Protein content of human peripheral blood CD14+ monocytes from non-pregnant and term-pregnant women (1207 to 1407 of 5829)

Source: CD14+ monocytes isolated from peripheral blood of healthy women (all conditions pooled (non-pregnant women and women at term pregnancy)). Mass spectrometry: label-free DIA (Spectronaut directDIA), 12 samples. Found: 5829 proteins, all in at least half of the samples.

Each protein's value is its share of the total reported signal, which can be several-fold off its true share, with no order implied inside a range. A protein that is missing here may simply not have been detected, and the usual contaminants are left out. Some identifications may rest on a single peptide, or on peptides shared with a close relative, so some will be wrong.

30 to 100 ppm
- ABCE1, ATP-binding cassette sub-family E member 1
- ACO1, Cytoplasmic aconitate hydratase
- ACOT9, Acyl-coenzyme A thioesterase 9, mitochondrial
- ACSS2, Acetyl-coenzyme A synthetase, cytoplasmic
- AGPS, Alkyldihydroxyacetonephosphate synthase, peroxisomal
- AK3, GTP:AMP phosphotransferase AK3, mitochondrial
- AKAP13, A-kinase anchor protein 13
- ALDH16A1, Aldehyde dehydrogenase family 16 member A1
- ALDH3A2, Aldehyde dehydrogenase family 3 member A2
- ALDH3B1, Aldehyde dehydrogenase family 3 member B1
- ALYREF, THO complex subunit 4
- ANKFY1, Rabankyrin-5
- AP1S2, AP-1 complex subunit sigma-2
- ARF4, ADP-ribosylation factor 4
- ARFGEF1, Brefeldin A-inhibited guanine nucleotide-exchange protein 1
- ARL8B, ADP-ribosylation factor-like protein 8B
- ATAD3A, ATPase family AAA domain-containing protein 3A
- ATP2A3, Sarcoplasmic/endoplasmic reticulum calcium ATPase 3
- ATP6V0A1, V-type proton ATPase 116 kDa subunit a 1
- ATP6V0D1, V-type proton ATPase subunit d 1
- BOLA2, BolA-like protein 2
- BTK, Tyrosine-protein kinase BTK
- CARS1, Cysteine--tRNA ligase, cytoplasmic
- CCAR1, Cell division cycle and apoptosis regulator protein 1
- CCDC22, Coiled-coil domain-containing protein 22
- CD163, Scavenger receptor cysteine-rich type 1 protein M130
- CD180, CD180 antigen
- CD47, Leukocyte surface antigen CD47
- CD48, CD48 antigen
- CD55, Complement decay-accelerating factor
- CD68, Macrosialin
- CMPK1, UMP-CMP kinase
- CNP, 2',3'-cyclic-nucleotide 3'-phosphodiesterase
- COMT, Catechol O-methyltransferase
- COPE, Coatomer subunit epsilon
- COPS4, COP9 signalosome complex subunit 4
- CPT2, Carnitine O-palmitoyltransferase 2, mitochondrial
- CRIP1, Cysteine-rich protein 1
- CSRP1, Cysteine and glycine-rich protein 1
- CUL2, Cullin-2
- CUL3, Cullin-3
- CZIB, CXXC motif containing zinc binding protein
- DCXR, L-xylulose reductase
- DDX23, Probable ATP-dependent RNA helicase DDX23
- DDX42, RNA helicase
- DEF6, Differentially expressed in FDCP 6 homolog
- DNAJA1, DnaJ homolog subfamily A member 1
- DNAJA2, DnaJ homolog subfamily A member 2
- DNAJC3, DnaJ homolog subfamily C member 3
- DYNC1I2, Cytoplasmic dynein 1 intermediate chain 2
- DYNC1LI1, Cytoplasmic dynein 1 light intermediate chain 1
- ECHS1, Enoyl-CoA hydratase, mitochondrial
- EIF2S2, Eukaryotic translation initiation factor 2 subunit 2
- EIF3K, Eukaryotic translation initiation factor 3 subunit K
- EIF4E, Eukaryotic translation initiation factor 4E
- EIF5, Eukaryotic translation initiation factor 5
- EML2, Echinoderm microtubule-associated protein-like 2
- ERLIN1, Erlin-1
- FCGR2A, Low affinity immunoglobulin gamma Fc region receptor II-a
- FGD3, FYVE, RhoGEF and PH domain-containing protein 3
- FLOT2, Flotillin-2
- FYN, Tyrosine-protein kinase Fyn
- GBE1, 1,4-alpha-glucan-branching enzyme
- GIMAP7, GTPase IMAP family member 7
- GIMAP8, GTPase IMAP family member 8
- GOT1, Aspartate aminotransferase, cytoplasmic
- GSPT1, Eukaryotic peptide chain release factor GTP-binding subunit ERF3A
- GTF2I, General transcription factor II-I
- H3C15, Histone H3.2
- HBB, Hemoglobin subunit beta
- HDAC1, Histone deacetylase 1
- HDGFL2, Hepatoma-derived growth factor-related protein 2
- HEBP1, Heme-binding protein 1
- HNMT, Histamine N-methyltransferase
- HPCAL1, Hippocalcin-like protein 1
- IFI35, Interferon-induced 35 kDa protein
- IGKC, Immunoglobulin kappa constant
- IST1, IST1 homolog
- KLC1, Kinesin light chain 1
- KYNU, Kynureninase
- LGALS3, Galectin-3
- LILRB2, Leukocyte immunoglobulin-like receptor subfamily B member 2
- LMAN1, Protein ERGIC-53
- LPCAT2, Lysophosphatidylcholine acyltransferase 2
- LRRC25, Leucine-rich repeat-containing protein 25
- LY75, Lymphocyte antigen 75
- MAGT1, Dolichyl-diphosphooligosaccharide--protein glycosyltransferase subunit MAGT1
- MCTS1, Malignant T-cell-amplified sequence 1
- MEFV, Pyrin
- MESD, LRP chaperone MESD
- MOSPD2, Motile sperm domain-containing protein 2
- MPEG1, Macrophage-expressed gene 1 protein
- MTDH, Protein LYRIC
- MTREX, Exosome RNA helicase MTR4
- MX2, Interferon-induced GTP-binding protein Mx2
- MYCBP, c-Myc-binding protein
- MYO5A, Unconventional myosin-Va
- MYO9B, Unconventional myosin-IXb
- NAGA, Alpha-N-acetylgalactosaminidase
- NAP1L1, Nucleosome assembly protein 1-like 1
- NASP, Nuclear autoantigenic sperm protein
- NCBP1, Nuclear cap-binding protein subunit 1
- NDUFA4, Cytochrome c oxidase subunit NDUFA4
- NDUFA8, NADH dehydrogenase [ubiquinone] 1 alpha subcomplex subunit 8
- NDUFS5, NADH dehydrogenase [ubiquinone] iron-sulfur protein 5
- NECAP2, Adaptin ear-binding coat-associated protein 2
- NFKB1, Nuclear factor NF-kappa-B p105 subunit
- NIBAN2, Protein Niban 2
- NIT2, Omega-amidase NIT2
- NLN, Neurolysin, mitochondrial
- NOMO1, BOS complex subunit NOMO1
- NRDC, Nardilysin
- NUP133, Nuclear pore complex protein Nup133
- OSBPL8, Oxysterol-binding protein-related protein 8
- OTULINL, Inactive ubiquitin thioesterase OTULINL
- PABPN1, Polyadenylate-binding protein 2
- PAFAH1B2, Platelet-activating factor acetylhydrolase IB subunit alpha2
- PAFAH1B3, Platelet-activating factor acetylhydrolase IB subunit alpha1
- PAK1, Serine/threonine-protein kinase PAK 1
- PAPSS1, Bifunctional 3'-phosphoadenosine 5'-phosphosulfate synthase 1
- PDCD6, Programmed cell death protein 6
- PDIA5, Protein disulfide-isomerase A5
- PFDN2, Prefoldin subunit 2
- PLP2, Proteolipid protein 2
- PLS3, Plastin-3
- POLR2B, DNA-directed RNA polymerase II subunit RPB2
- PPM1G, Protein phosphatase 1G
- PPP3CA, Protein phosphatase 3 catalytic subunit alpha
- PPP3CB, Serine/threonine-protein phosphatase 2B catalytic subunit beta isoform
- PRKAR2A, cAMP-dependent protein kinase type II-alpha regulatory subunit
- PRMT1, Protein arginine N-methyltransferase 1
- PRPF40A, Pre-mRNA-processing factor 40 homolog A
- PSMC1, 26S proteasome regulatory subunit 4
- PSMD5, 26S proteasome non-ATPase regulatory subunit 5
- PSMD8, 26S proteasome non-ATPase regulatory subunit 8
- PSTPIP1, Proline-serine-threonine phosphatase-interacting protein 1
- RAB3D, Ras-related protein Rab-3D
- RANGAP1, Ran GTPase-activating protein 1
- RAP1A, Ras-related protein Rap-1A
- RAVER1, Ribonucleoprotein PTB-binding 1
- RBM12, RNA-binding protein 12
- RBM25, RNA-binding protein 25
- RBM8A, RNA-binding protein 8A
- RETN, Resistin
- RO60, RNA-binding protein RO60
- ROCK2, Rho-associated protein kinase 2
- RPL3, Large ribosomal subunit protein uL3
- RPLP2, Large ribosomal subunit protein P2
- RPRD1B, Regulation of nuclear pre-mRNA domain-containing protein 1B
- RPS17, Small ribosomal subunit protein eS17
- RPS7, Small ribosomal subunit protein eS7
- RSL1D1, Ribosomal L1 domain-containing protein 1
- RUFY1, RUN and FYVE domain-containing protein 1
- SAE1, SUMO-activating enzyme subunit 1
- SAFB, Scaffold attachment factor B1
- SAMM50, Sorting and assembly machinery component 50 homolog
- SAR1A, Small COPII coat GTPase SAR1A
- SART3, Spliceosome associated factor 3, U4/U6 recycling protein
- SCCPDH, Saccharopine dehydrogenase-like oxidoreductase
- SEC23A, Protein transport protein Sec23A
- SEC23IP, SEC23-interacting protein
- SEC61G, Protein transport protein Sec61 subunit gamma
- SEC63, Translocation protein SEC63 homolog
- SEPTIN11, Septin-11
- SEPTIN6, Septin-6
- SERBP1, SERPINE1 mRNA-binding protein 1
- SIGLEC9, Sialic acid-binding Ig-like lectin 9
- SLC25A20, Mitochondrial carnitine/acylcarnitine carrier protein
- SLC44A1, Choline transporter-like protein 1
- SMARCA2, SWI/SNF-related matrix-associated actin-dependent regulator of chromatin subfamily A member 2
- SMC2, Structural maintenance of chromosomes protein 2
- SMU1, WD40 repeat-containing protein SMU1
- SNRNP40, U5 small nuclear ribonucleoprotein 40 kDa protein
- SNRPA, U1 small nuclear ribonucleoprotein A
- SNRPA1, U2 small nuclear ribonucleoprotein A'
- SNRPGP15/SNRPG, Putative small nuclear ribonucleoprotein G-like protein 15
- SRM, Spermidine synthase
- SRPRA, Signal recognition particle receptor subunit alpha
- STK24, Serine/threonine-protein kinase 24
- SUGT1, Protein SGT1 homolog
- SUPT5H, Transcription elongation factor SPT5
- SWAP70, Switch-associated protein 70
- TAOK3, Serine/threonine-protein kinase TAO3
- TAP1, Antigen peptide transporter 1
- THOC2, THO complex subunit 2
- THRAP3, Thyroid hormone receptor-associated protein 3
- TLR8, Toll-like receptor 8
- TMED5, Transmembrane emp24 domain-containing protein 5
- TOLLIP, Toll-interacting protein
- TOR4A, Torsin-4A
- TXNDC17, Thioredoxin domain-containing protein 17
- U2SURP, U2 snRNP-associated SURP motif-containing protein
- UBA7, Ubiquitin-like modifier-activating enzyme 7
- UBE2M, NEDD8-conjugating enzyme Ubc12
- UBLCP1, Ubiquitin-like domain-containing CTD phosphatase 1
- UQCRH, Cytochrome b-c1 complex subunit 6, mitochondrial
- UQCRQ, Cytochrome b-c1 complex subunit 8
- VAMP8, Vesicle-associated membrane protein 8
- VPS16, Vacuolar protein sorting-associated protein 16 homolog
- WASHC5, WASH complex subunit 5
- XPOT, Exportin-T